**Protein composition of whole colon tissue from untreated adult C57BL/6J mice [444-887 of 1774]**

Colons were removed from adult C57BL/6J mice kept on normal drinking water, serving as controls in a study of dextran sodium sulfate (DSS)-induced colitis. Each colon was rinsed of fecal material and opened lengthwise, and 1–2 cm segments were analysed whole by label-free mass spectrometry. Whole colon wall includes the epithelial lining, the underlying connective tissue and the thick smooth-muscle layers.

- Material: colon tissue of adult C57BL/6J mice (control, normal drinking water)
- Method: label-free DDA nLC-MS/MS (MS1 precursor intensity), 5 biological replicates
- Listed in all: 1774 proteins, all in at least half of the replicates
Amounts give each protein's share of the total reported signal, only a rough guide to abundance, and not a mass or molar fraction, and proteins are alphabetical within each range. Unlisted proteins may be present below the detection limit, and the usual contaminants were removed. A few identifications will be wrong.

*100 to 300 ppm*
- Acat2 [Q8CAY6]
- Acot13 [Q9CQR4]
- Acot7 [Q91V12]
- Acp1 [Q9D358]
- Acsm3 [Q3UNX5]
- Acta2 [P62737]
- Adh5 [P28474]
- Aimp1 [P31230]
- Ak1 [Q9R0Y5]
- Aldh6a1 [Q9EQ20]
- Aldh9a1 [Q9JLJ2]
- Aldob [Q91Y97]
- Alyref [O08583]
- Anxa7 [Q07076]
- Ap1b1 [O35643]
- Apoa4 [P06728]
- Arcn1 [Q5XJY5]
- Arf1 [P84078]
- Arhgap1 [Q5FWK3]
- Arhgdib [Q61599]
- Arpc3 [Q9JM76]
- Arpc4 [P59999]
- Asah1 [Q9WV54]
- Ass1 [P16460]
- Atp2a2 [O55143]
- Atp2a3 [Q64518]
- Atp2b4 [Q6Q477]
- Atp5f1d [Q9D3D9]
- Atp5mf [P56135]
- Atp5mg [Q9CPQ8]
- Atp5pb [Q9CQQ7]
- Atp6v1a [P50516]
- Atp6v1b2 [P62814]
- B2m [P01887]
- Banf1 [O54962]
- Bpnt1 [Q9Z0S1]
- Bsg [P18572]
- Btf3 [Q64152]
- C3 [P01027]
- Calm2/Calm3/Calm1 [P0DP27]
- Calu [O35887]
- Capn2 [O08529]
- Capza2 [P47754]
- Cav1 [P49817]
- Cavin2 [Q63918]
- Cbx3 [P23198]
- Cd9 [P40240]
- Cdc37 [Q61081]
- Cdc42 [P60766]
- Cdh1 [P09803]
- Cenpv [Q9CXS4]
- Ces1c [P23953]
- Ces1d [Q8VCT4]
- Ces2c [Q91WG0]
- Cisd1 [Q91WS0]
- Ckap4 [Q8BMK4]
- Clta [O08585]
- Clybl [Q8R4N0]
- Cmas [Q99KK2]
- Cnpy2 [Q9QXT0]
- Col12a1 [Q60847]
- Copb1 [Q9JIF7]
- Copb2 [O55029]
- Coro1a [O89053]
- Cotl1 [Q9CQI6]
- Cpq [Q9WVJ3]
- Crip2 [Q9DCT8]
- Cryl1 [Q99KP3]
- Csad [Q9DBE0]
- Cstb [Q62426]
- Ctnnb1 [Q02248]
- Ctsb [P10605]
- Cyb5a [P56395]
- Cyb5b [Q9CQX2]
- Cyb5r3 [Q9DCN2]
- Dars1 [Q922B2]
- Dcps [Q9DAR7]
- Dctn2 [Q99KJ8]
- Ddx5 [Q61656]
- Dhrs4 [Q99LB2]
- Dhx9 [O70133]
- Dnm2 [P39054]
- Dnpep [Q9Z2W0]
- Dpt [Q9QZZ6]
- Dsp [E9Q557]
- Dusp3 [Q9D7X3]
- Dynlrb1 [P62627]
- Eci1 [P42125]
- Ehd4 [Q9EQP2]
- Eif2s1 [Q6ZWX6]
- Eif2s3x [Q9Z0N1]
- Eif3f [Q9DCH4]
- Eif3i [Q9QZD9]
- Eif4h [Q9WUK2]
- Eif5 [P59325]
- Eif6 [O55135]
- Elavl1 [P70372]
- Erlin2 [Q8BFZ9]
- Erp29 [P57759]
- Etfdh [Q921G7]
- Fabp5 [Q05816]
- Fbl [P35550]
- Fbln1 [Q08879]
- Fbln5 [Q9WVH9]
- Fbp2 [P70695]
- Fkbp1a [P26883]
- Fkbp4 [P30416]
- Fus [P56959]
- G3bp1 [P97855]
- Gars1 [Q9CZD3]
- Gart [Q64737]
- Gatd3 [Q9D172]
- Gc [P21614]
- Gdi1 [P50396]
- Gfus [P23591]
- Ggh [Q9Z0L8]
- Glrx [Q9QUH0]
- Glul [P15105]
- Gnai2 [P08752]
- Gne [Q91WG8]
- Golm1 [Q91XA2]
- Gpd1l [Q3ULJ0]
- Gpd2 [Q64521]
- Gpx3 [P46412]
- Gsdmc2 [Q2KHK6]
- Gsr [P47791]
- Gss [P51855]
- Gstt3 [Q99L20]
- H2ac21 [Q64522]
- Hars1 [Q61035]
- Hdgf [P51859]
- Hibadh [Q99L13]
- Hint2 [Q9D0S9]
- Hmgb2 [P30681]
- Hnrnpa0 [Q9CX86]
- Hnrnpul2 [Q00PI9]
- Hprt1 [P00493]
- Hsd11b2 [P51661]
- Hsd17b4 [P51660]
- Hyou1 [Q9JKR6]
- Ifi30 [Q9ESY9]
- Impa1 [O55023]
- Itga6 [Q61739]
- Jup [Q02257]
- Khsrp [Q3U0V1]
- Kif5b [Q61768]
- Kng1 [O08677]
- Kpnb1 [P70168]
- Lama4 [P97927]
- Lamb1 [P02469]
- Lap3 [Q9CPY7]
- Lcp1 [Q61233]
- Ldhb [P16125]
- Letm1 [Q9Z2I0]
- Lima1 [Q9ERG0]
- Lims1 [Q99JW4]
- Lmnb2 [P21619]
- Lonp1 [Q8CGK3]
- Lrpprc [Q6PB66]
- Lrrc59 [Q922Q8]
- Lypla1 [P97823]
- Macroh2a1 [Q9QZQ8]
- Manf [Q9CXI5]
- Map4 [P27546]
- Mapk1 [P63085]
- Mapk3 [Q63844]
- Mapre1 [Q61166]
- Mat2a [Q3THS6]
- Mbp [P04370]
- Mcam [Q8R2Y2]
- Mecr [Q9DCS3]
- Mmut [P16332]
- Mpi [Q924M7]
- Mptx1 [Q8R1M8]
- Mrpl12 [Q9DB15]
- Mtarc2 [Q922Q1]
- Mtatp8 [P03930]
- Muc13 [P19467]
- Myo1a [O88329]
- Myo1c [Q9WTI7]
- Naca [P70670]
- Naga [Q9QWR8]
- Nap1l1 [P28656]
- Nars1 [Q8BP47]
- Naxe [Q8K4Z3]
- Ndrg1 [Q62433]
- Ndufa13 [Q9ERS2]
- Ndufa2 [Q9CQ75]
- Ndufa4 [Q62425]
- Ndufa8 [Q9DCJ5]
- Ndufa9 [Q9DC69]
- Ndufb10 [Q9DCS9]
- Ndufb4 [Q9CQC7]
- Ndufb8 [Q9D6J5]
- Ndufs2 [Q91WD5]
- Ndufs3 [Q9DCT2]
- Ndufs5 [Q99LY9]
- Ndufs6 [P52503]
- Ndufs8 [Q8K3J1]
- Nherf1 [P70441]
- Nid2 [O88322]
- Nit2 [Q9JHW2]
- Npc2 [Q9Z0J0]
- Npepps [Q11011]
- NP_001157997
- NP_001273313
- NP_031599
- Nsf [P46460]
- Nt5c3a [Q9D020]
- Nucb1 [Q02819]
- Nutf2 [P61971]
- Ola1 [Q9CZ30]
- Ig alpha chain C region (P01878)
- Pacsin2 [Q9WVE8]
- Pak2 [Q8CIN4]
- Papss2 [O88428]
- Parva [Q9EPC1]
- Pcbp2 [Q61990]
- Pcca [Q91ZA3]
- Pccb [Q99MN9]
- Pck2 [Q8BH04]
- Pcmt1 [P23506]
- Pcna [P17918]
- Pdlim4 [P70271]
- Pdlim5 [Q8CI51]
- Pdxk [Q8K183]
- Pgm2 [Q7TSV4]
- Pgp [Q8CHP8]
- Phgdh [Q61753]
- Pigr [O70570]
- Pitrm1 [Q8K411]
- Plin4 [O88492]
- Plpbp [Q9Z2Y8]
- Pls1 [Q3V0K9]
- Pmm2 [Q9Z2M7]
- Ppa2 [Q91VM9]
- Ppp1r12b [Q8BG95]
- Ppp1r12c [Q3UMT1]
- Ppp1r1b [Q60829]
- Ppp2ca [P63330]
- Prdx4 [O08807]
- Prkar1a [Q9DBC7]
- Prkar2a [P12367]
- Prkcsh [O08795]
- Prpf19 [Q99KP6]
- Prph [P15331]
- Psma2 [P49722]
- Psma4 [Q9R1P0]
- Psma6 [Q9QUM9]
- Psmb1 [O09061]
- Psmc2 [P46471]
- Psmc3 [O88685]
- Psmc4 [P54775]
- Psmc5 [P62196]
- Psmc6 [P62334]
- Psmd4 [O35226]
- Pycard [Q9EPB4]
- Pycr3 [Q9DCC4]
- Ester hydrolase C11orf54 homolog (Q91V76)
- Qars1 [Q8BML9]
- Rab11b [P46638]
- Rab14 [Q91V41]
- Rab1a [P62821]
- Rab2a [P53994]
- Rab7a [P51150]
- Rac1 [P63001]
- Ranbp1 [P34022]
- Rars1 [Q9D0I9]
- Rbm3 [O89086]
- Rhoa [Q9QUI0]
- Rpl10 [Q6ZWV3]
- Rpl10a [P53026]
- Rpl13 [P47963]
- Rpl17 [Q9CPR4]
- Rpl18 [P35980]
- Rpl22 [P67984]
- Rpl23 [P62830]
- Rpl23a [P62751]
- Rpl24 [Q8BP67]
- Rpl27 [P61358]
- Rpl3 [P27659]
- Rpl30 [P62889]
- Rpl38 [Q9JJI8]
- Rpl4 [Q9D8E6]
- Rpl6 [P47911]
- Rpl7 [P14148]
- Rpl7a [P12970]
- Rpl9 [P51410]
- Rps10 [P63325]
- Rps13 [P62301]
- Rps15 [P62843]
- Rps15a [P62245]
- Rps16 [P14131]
- Rps18 [P62270]
- Rps2 [P25444]
- Rps20 [P60867]
- Rps21 [Q9CQR2]
- Rps25 [P62852]
- Rps26 [P62855]
- Rps4x [P62702]
- Rps6 [P62754]
- Rras [P10833]
- RTRAF [Q9CQE8]
- Ruvbl1 [P60122]
- S100a11 [P50543]
- S100a13 [P97352]
- Samhd1 [Q60710]
- Sarnp [Q9D1J3]
- Sars1 [P26638]
- Septin7 [O55131]
- Septin9 [Q80UG5]
- Serpina1b [P22599]
- Serpina1c [Q00896]
- Serpina1d [Q00897]
- Serpina3k [P07759]
- Set [Q9EQU5]
- Sfn [O70456]
- Sh3bgrl3 [Q91VW3]
- Shmt1 [P50431]
- Skp1 [Q9WTX5]
- Slc25a3 [Q8VEM8]
- Snrpd2 [P62317]
- Snrpd3 [P62320]
- Snrpn [P63163]
- Snu13 [Q9D0T1]
- Snx2 [Q9CWK8]
- Sord [Q64442]
- Spink1 [P09036]
- Srsf2 [Q62093]
- Srsf7 [Q8BL97]
- Ssb [P32067]
- Sub1 [P11031]
- Sult1a1 [P52840]
- Sult1b1 [Q9QWG7]
- Sult1c2 [Q9D939]
- Tardbp [Q921F2]
- Thy1 [P01831]
- Tmed10 [Q9D1D4]
- Tmod3 [Q9JHJ0]
- Tmpo [Q61029]
- Tmsb4x [P20065]
- Tpm3 [P21107]
- Trim28 [Q62318]
- Tspan8 [Q8R3G9]
- Ttc38 [A3KMP2]
- Tubb6 [Q922F4]
- Txndc17 [Q9CQM5]
- Txnl1 [Q8CDN6]
- Txnrd1 [Q9JMH6]
- U2af2 [P26369]
- Ube2l3 [P68037]
- Uchl1 [Q9R0P9]
- Uchl3 [Q9JKB1]
- Ufm1 [P61961]
- Uggt1 [Q6P5E4]
- Ugt1a7 [Q6ZQM8]
- Uqcrq [Q9CQ69]
- Usp5 [P56399]
- Vars1 [Q9Z1Q9]
- Vasp [P70460]
- Vat1 [Q62465]
- Vps35 [Q9EQH3]
- Vwa5a [Q99KC8]
- Wars1 [P32921]
- Ywhag [P61982]

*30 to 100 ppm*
- Acy1 [Q99JW2]
- Add1 [Q9QYC0]
- Akr1b8 [P45377]
- Amy2a5 [P00688]
- Ap2b1 [Q9DBG3]
- Blvra [Q9CY64]
- Capg [P24452]
- Chchd3 [Q9CRB9]
- Chdh [Q8BJ64]
- Chmp4b [Q9D8B3]
- Cltb [Q6IRU5]
- Cope [O89079]
- Copg1 [Q9QZE5]
- Cox7c [P17665]
- Ctsc [P97821]
- Dbt [P53395]
- Dctn1 [O08788]
- Ddx17 [Q501J6]
- Ddx39b [Q9Z1N5]
- Dnaja2 [Q9QYJ0]
- Dync1i2 [O88487]
- Eif1 [P48024]
- Eloc [P83940]
- Eml2 [Q7TNG5]
- Fkbp2 [P45878]
- G6pdx [Q00612]
- Glrx3 [Q9CQM9]
- Golph3l [Q8R088]
- Gpd1 [P13707]
- Grhpr [Q91Z53]
- Grpel1 [Q99LP6]
- Gspt1 [Q8R050]
- Hspa2 [P17156]
- Ighm [P01872]
- Il1rn [P25085]
- Itgb4 [A2A863]
- Lims2 [Q91XD2]
- Luc7l2 [Q7TNC4]
- Lypla2 [Q9WTL7]
- Map2k1 [P31938]
- Matr3 [Q8K310]
- Mccc1 [Q99MR8]
- Mcu [Q3UMR5]
- Naxd [Q9CZ42]
- Ndufs4 [Q9CXZ1]
- Nedd8 [P29595]
- Nsfl1c [Q9CZ44]
- Ostf1 [Q62422]
- Pdcd4 [Q61823]
- Pgm1 [Q9D0F9]
- Pgrmc1 [O55022]
- Ppp1cb [P62141]
- Psma3 [O70435]
- Psmd11 [Q8BG32]
- Psmd13 [Q9WVJ2]
- Purb [O35295]
- Raly [Q64012]
- Rnpep [Q8VCT3]
- Rpn2 [Q9DBG6]
- Rps11 [P62281]
- Rps23 [P62267]
- Rps24 [P62849]
- Ruvbl2 [Q9WTM5]
- Sae1 [Q9R1T2]
- Sec31a [Q3UPL0]
- Sh3bgrl [Q9JJU8]
- Slc25a24 [Q8BMD8]
- Snx1 [Q9WV80]
- Snx5 [Q9D8U8]
- Stmn1 [P54227]
- Timm13 [P62075]
- Trap1 [Q9CQN1]
- Ttr [P07309]
- Tuba1a [P68369]
- U2af1 [Q9D883]
- Ube2d3 [P61079]
- Ube2i [P63280]
- Ube2m [P61082]
- Ybx1 [P62960]